**FAM200B Protein FAM200B, Homo sapiens**

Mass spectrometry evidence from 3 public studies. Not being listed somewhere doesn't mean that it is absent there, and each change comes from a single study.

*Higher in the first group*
- human HMC3 microglial cells | narciclasine (24 h) vs DMSO | 9.5x (n=3)
- human HMC3 microglial cells | Torin2 (24 h) vs DMSO | 3.2x (n=3)
- H9 human embryonic stem cells differentiating into induced neurons by NGN2 induction | day 1 vs day 0 of neuronal differentiation | 2.4x (n=2)
- H9 human embryonic stem cells differentiating into induced neurons by NGN2 induction | day 2 vs day 0 of neuronal differentiation | 2.6x (n=2)
- H9 human embryonic stem cells differentiating into induced neurons by NGN2 induction | day 4 vs day 0 of neuronal differentiation | 4.4x (n=2)
- H9 human embryonic stem cells differentiating into induced neurons by NGN2 induction | day 6 vs day 0 of neuronal differentiation | 6.5x (n=2); this study has 3 more such comparisons
- human KOLF2.1J iPSCs differentiated into neurons in culture | day 7 of neuronal differentiation vs undifferentiated iPSCs | quantified only in day 7 (n=5)